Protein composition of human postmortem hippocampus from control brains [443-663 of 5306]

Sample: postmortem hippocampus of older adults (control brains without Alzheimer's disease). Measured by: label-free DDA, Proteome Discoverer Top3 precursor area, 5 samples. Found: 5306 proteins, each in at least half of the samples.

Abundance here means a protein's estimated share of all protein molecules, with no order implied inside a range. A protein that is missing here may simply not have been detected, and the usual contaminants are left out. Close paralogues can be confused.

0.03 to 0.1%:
  AFG3L2, Mitochondrial inner membrane m-AAA protease component AFG3L2
  AGL, Glycogen debranching enzyme
  AK3, GTP:AMP phosphotransferase AK3, mitochondrial
  AK4, Adenylate kinase 4, mitochondrial
  AKR1B1, Aldo-keto reductase family 1 member B1
  ALDH6A1, Methylmalonate-semialdehyde/malonate-semialdehyde dehydrogenase [acylating], mitochondrial
  ANXA2, Annexin A2
  AP3B2, AP-3 complex subunit beta-2
  APMAP, Adipocyte plasma membrane-associated protein
  AUH, Methylglutaconyl-CoA hydratase, mitochondrial
  C3, Complement C3
  CADM4, Cell adhesion molecule 4
  CALCOCO1, Calcium-binding and coiled-coil domain-containing protein 1
  CAMK2D, Calcium/calmodulin-dependent protein kinase type II subunit delta
  CANX, Calnexin
  CCT8, T-complex protein 1 subunit theta
  CDC37, Hsp90 co-chaperone Cdc37
  CDS2, Phosphatidate cytidylyltransferase 2
  CLIP2, CAP-Gly domain-containing linker protein 2
  CNRIP1, CB1 cannabinoid receptor-interacting protein 1
  CNTNAP2, Contactin-associated protein-like 2
  COL1A1, Collagen alpha-1(I) chain
  CORO1C, Coronin-1C
  CORO2B, Coronin-2B
  COTL1, Coactosin-like protein
  COX6B1, Cytochrome c oxidase subunit 6B1
  CRYL1, Lambda-crystallin homolog
  CTNNA2, Catenin alpha-2
  DARS1, Aspartate--tRNA ligase, cytoplasmic
  DCXR, L-xylulose reductase
  DNAJC11, DnaJ homolog subfamily C member 11
  DNAJC6, Auxilin
  DNM3, Dynamin-3
  DPYSL4, Dihydropyrimidinase-related protein 4
  EEF1A2, Elongation factor 1-alpha 2
  EFHD2, EF-hand domain-containing protein D2
  EIF4H, Eukaryotic translation initiation factor 4H
  EPB41L1, Band 4.1-like protein 1
  FARSA, Phenylalanine--tRNA ligase alpha subunit
  FKBP1A, Peptidyl-prolyl cis-trans isomerase FKBP1A
  FLNA, Filamin-A
  GARS1, Glycine--tRNA ligase
  GIT1, ARF GTPase-activating protein GIT1
  GNAQ, Guanine nucleotide-binding protein G(q) subunit alpha
  GPS1, COP9 signalosome complex subunit 1
  GRIA2, Glutamate receptor 2
  GRIPAP1, GRIP1-associated protein 1
  GSTO1, Glutathione S-transferase omega-1
  H2BC17, Histone H2B type 1-O
  HEPACAM, Hepatic and glial cell adhesion molecule
  HIP1R, Huntingtin-interacting protein 1-related protein
  HNRNPC, Heterogeneous nuclear ribonucleoproteins C1/C2
  HPRT1, Hypoxanthine-guanine phosphoribosyltransferase
  HSD17B4, Peroxisomal multifunctional enzyme type 2
  HTT, Huntingtin
  ITGB2, Integrin beta-2
  KIF1A, Kinesin-like protein KIF1A
  KIF1B, Kinesin-like protein KIF1B
  LANCL2, LanC-like protein 2
  LASP1, LIM and SH3 domain protein 1
  LONP1, Lon protease homolog, mitochondrial
  LRRC47, Leucine-rich repeat-containing protein 47
  MAP1LC3A, Microtubule-associated protein 1 light chain 3 alpha
  MAP2K1, Dual specificity mitogen-activated protein kinase kinase 1
  MAPK3, Mitogen-activated protein kinase 3
  ME3, NADP-dependent malic enzyme, mitochondrial
  MICU3, Calcium uptake protein 3, mitochondrial
  MINK1, Misshapen-like kinase 1
  MTCL3, Microtubule cross-linking factor 3
  NADK2, NAD kinase 2, mitochondrial
  NDUFA10, NADH dehydrogenase [ubiquinone] 1 alpha subcomplex subunit 10, mitochondrial
  NDUFA2, NADH dehydrogenase [ubiquinone] 1 alpha subcomplex subunit 2
  NDUFA7, NADH dehydrogenase [ubiquinone] 1 alpha subcomplex subunit 7
  NDUFB7, NADH dehydrogenase [ubiquinone] 1 beta subcomplex subunit 7
  NDUFB8, NADH dehydrogenase [ubiquinone] 1 beta subcomplex subunit 8, mitochondrial
  NT5DC3, 5'-nucleotidase domain-containing protein 3
  NUCKS1, Nuclear ubiquitous casein and cyclin-dependent kinase substrate 1
  OMG, Oligodendrocyte-myelin glycoprotein
  OXR1, Oxidation resistance protein 1
  PALS2, Protein PALS2
  PANK2, Pantothenate kinase 2, mitochondrial
  PBXIP1, Pre-B-cell leukemia transcription factor-interacting protein 1
  PCCA, Propionyl-CoA carboxylase alpha chain, mitochondrial
  PCLO, Protein piccolo
  PCSK1N, ProSAAS
  PDCD6IP, Programmed cell death 6-interacting protein
  PHF24, PHD finger protein 24
  PITHD1, PITH domain-containing protein 1
  PRKAR2A, cAMP-dependent protein kinase type II-alpha regulatory subunit
  PRNP, Major prion protein
  PRPS1, Ribose-phosphate pyrophosphokinase 1
  PTGES3, Prostaglandin E synthase 3
  PTPA, Serine/threonine-protein phosphatase 2A activator
  RAB1A, Ras-related protein Rab-1A
  RHOB, Rho-related GTP-binding protein RhoB
  ROCK2, Rho-associated protein kinase 2
  RPH3A, Rabphilin-3A
  RPL13A, Large ribosomal subunit protein uL13
  RPL4, Large ribosomal subunit protein uL4
  RPL7, Large ribosomal subunit protein uL30
  RPL8, Large ribosomal subunit protein uL2
  RPN1, Dolichyl-diphosphooligosaccharide--protein glycosyltransferase subunit 1
  RPS13, Small ribosomal subunit protein uS15
  RPS17, Small ribosomal subunit protein eS17
  RPS3, Small ribosomal subunit protein uS3
  RPS6, Small ribosomal subunit protein eS6
  RTN3, Reticulon-3
  RUVBL2, RuvB-like 2
  SEPTIN3, Neuronal-specific septin-3
  SEPTIN4, Septin-4
  SHANK3, SH3 and multiple ankyrin repeat domains protein 3
  SLC12A5, Solute carrier family 12 member 5
  SLC44A2, Choline transporter-like protein 2
  SPTBN4, Spectrin beta chain, non-erythrocytic 4
  SRSF1, Serine/arginine-rich splicing factor 1
  SUCLA2, Succinate--CoA ligase [ADP-forming] subunit beta, mitochondrial
  SVOP, Synaptic vesicle 2-related protein
  TLN2, Talin-2
  TPI1, Triosephosphate isomerase
  USP14, Ubiquitin carboxyl-terminal hydrolase 14
  USP47, Ubiquitin carboxyl-terminal hydrolase 47
  VARS1, Valine--tRNA ligase
  WASF1, Actin-binding protein WASF1
  WDR7, WD repeat-containing protein 7

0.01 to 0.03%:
  ACAP3, Arf-GAP with coiled-coil, ANK repeat and PH domain-containing protein 3
  ACYP2, Acylphosphatase-2
  AGRN, Agrin
  AKR1A1, Aldo-keto reductase family 1 member A1
  ALAD, Delta-aminolevulinic acid dehydratase
  ALDH1L1, Cytosolic 10-formyltetrahydrofolate dehydrogenase
  AMPD2, AMP deaminase 2
  AMPH, Amphiphysin
  ANLN, Anillin
  ARHGEF2, Rho guanine nucleotide exchange factor 2
  ARPC1A, Actin-related protein 2/3 complex subunit 1A
  ATL1, Atlastin-1
  ATP6V1F, V-type proton ATPase subunit F
  C4A, Complement C4-A
  CADM2, Cell adhesion molecule 2
  CAMSAP3, Calmodulin-regulated spectrin-associated protein 3
  CHCHD6, MICOS complex subunit MIC25
  CSNK2A1, Casein kinase II subunit alpha
  CST3, Cystatin-C
  CSTF1, Cleavage stimulation factor subunit 1
  CYB5B, Cytochrome b5 type B
  DCTN2, Dynactin subunit 2
  DDAH2, Putative hydrolase DDAH2
  DDB1, DNA damage-binding protein 1
  DLG3, Disks large homolog 3
  EIF4B, Eukaryotic translation initiation factor 4B
  EIF4G1, Eukaryotic translation initiation factor 4 gamma 1
  FAM110B, Protein FAM110B
  FHL1, Four and a half LIM domains protein 1
  FMNL2, Formin-like protein 2
  FN3K, Fructosamine-3-kinase
  FN3KRP, Ketosamine-3-kinase
  GDAP1, Ganglioside-induced differentiation-associated protein 1
  GMFB, Glia maturation factor beta
  GNA13, Guanine nucleotide-binding protein subunit alpha-13
  GNL1, Guanine nucleotide-binding protein-like 1
  GPR37L1, G-protein coupled receptor 37-like 1
  GRB2, Growth factor receptor-bound protein 2
  GRIN1, Glutamate receptor ionotropic, NMDA 1
  GSS, Glutathione synthetase
  HACD3, Very-long-chain (3R)-3-hydroxyacyl-CoA dehydratase 3
  HSPA4L, Heat shock 70 kDa protein 4L
  HYOU1, Hypoxia up-regulated protein 1
  IARS1, Isoleucine--tRNA ligase, cytoplasmic
  IQSEC2, IQ motif and SEC7 domain-containing protein 2
  KCTD12, BTB/POZ domain-containing protein KCTD12
  KIAA0513, Uncharacterized protein KIAA0513
  LAMB2, Laminin subunit beta-2
  LAMC1, Laminin subunit gamma-1
  LARS1, Leucine--tRNA ligase, cytoplasmic
  LETM1, Mitochondrial proton/calcium exchanger protein
  LGI3, Leucine-rich repeat LGI family member 3
  MAPRE2, Microtubule-associated protein RP/EB family member 2
  MTHFD1, C-1-tetrahydrofolate synthase, cytoplasmic
  MTOR, Serine/threonine-protein kinase mTOR
  NDUFC2, NADH dehydrogenase [ubiquinone] 1 subunit C2
  NDUFS5, NADH dehydrogenase [ubiquinone] iron-sulfur protein 5
  NDUFV2, NADH dehydrogenase [ubiquinone] flavoprotein 2, mitochondrial
  NNT, NAD(P) transhydrogenase, mitochondrial
  OGDHL, 2-oxoglutarate dehydrogenase-like, mitochondrial
  OLA1, Obg-like ATPase 1
  PAFAH1B2, Platelet-activating factor acetylhydrolase IB subunit alpha2
  PAM, Peptidyl-glycine alpha-amidating monooxygenase
  PCBP1, Poly(rC)-binding protein 1
  PI4KA, Phosphatidylinositol 4-kinase alpha
  PIN1, Peptidyl-prolyl cis-trans isomerase NIMA-interacting 1
  PLIN3, Perilipin-3
  PMP2, Myelin P2 protein
  PNPO, Pyridoxine-5'-phosphate oxidase
  PPM1E, Protein phosphatase 1E
  PREP, Prolyl endopeptidase
  PRKCG, Protein kinase C gamma type
  PRKDC, DNA-dependent protein kinase catalytic subunit
  PSMC6, 26S proteasome regulatory subunit 10B
  RAB14, Ras-related protein Rab-14
  RAP1B, Ras-related protein Rap-1b
  RIDA, 2-iminobutanoate/2-iminopropanoate deaminase
  RPL18, Large ribosomal subunit protein eL18
  RPL5, Large ribosomal subunit protein uL18
  RPL9, Large ribosomal subunit protein uL6
  RPS14, Small ribosomal subunit protein uS11
  RPS18, Small ribosomal subunit protein uS13
  RPS24, Small ribosomal subunit protein eS24
  RPSA, Small ribosomal subunit protein uS2
  RTN1, Reticulon-1
  SH3GL3, Endophilin-A3
  SLC44A1, Choline transporter-like protein 1
  TBCB, Tubulin-folding cofactor B
  TOLLIP, Toll-interacting protein
  TSN, Translin
  TUBA8, Tubulin alpha-8 chain
  USP9X, Ubiquitin carboxyl-terminal hydrolase 9X
  VAPA, Vesicle-associated membrane protein-associated protein A
  VAPB, Vesicle-associated membrane protein-associated protein B/C
  XRCC6, X-ray repair cross-complementing protein 6
  YWHAB, 14-3-3 protein beta/alpha
  YWHAH, 14-3-3 protein eta